**Glycine max LOC100797102 – PLAT domain-containing protein**

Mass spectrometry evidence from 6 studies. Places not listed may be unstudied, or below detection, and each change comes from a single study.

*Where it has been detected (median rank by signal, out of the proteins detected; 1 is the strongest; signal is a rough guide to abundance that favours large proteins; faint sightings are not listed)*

root — rank 740 of 5500 (1 study)
leaf — rank 1000 of 4500 (2 studies, 880 to 1200)
radicle — rank 1000 of 3100 (1 study)
alternative protein food — rank 1500 of 4300 (1 study)
seed — rank 1700 of 3500 (1 study)